== ATP synthase subunit gamma, mitochondrial (C4B63_43g126) in Trypanosoma cruzi ==

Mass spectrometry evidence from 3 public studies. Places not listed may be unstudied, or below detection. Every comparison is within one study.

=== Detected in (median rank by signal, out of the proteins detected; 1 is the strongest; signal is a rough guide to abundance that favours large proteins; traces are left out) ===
cultured cells (Trypanosoma cruzi with Rattus norvegicus); no. 89 of 3100 (1 study)
cultured cells; no. 390 of 3200 (1 study)
trypomastigotes; no. 420 of 2300 (1 study)

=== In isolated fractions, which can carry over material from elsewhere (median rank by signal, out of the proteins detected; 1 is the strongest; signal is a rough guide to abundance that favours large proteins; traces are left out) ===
cultured cells, soluble fraction; no. 420 of 2000 (1 study)

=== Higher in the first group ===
metacyclic trypomastigotes vs epimastigotes — Trypanosoma cruzi Sylvio X10 metacyclic trypomastigotes purified from culture vs Trypanosoma cruzi Sylvio X10 epimastigotes from axenic culture — 1.5× (n=4)
amastigotes vs epimastigotes — Trypanosoma cruzi Sylvio X10 amastigotes purified from infected H9-C2 cardiomyocyte cultures vs Trypanosoma cruzi Sylvio X10 epimastigotes from axenic culture — 2.9× (n=4)
cell-derived trypomastigotes vs epimastigotes — Trypanosoma cruzi Sylvio X10 cell culture-derived trypomastigotes from infected H9-C2 cardiomyocyte cultures vs Trypanosoma cruzi Sylvio X10 epimastigotes from axenic culture — 1.7× (n=4)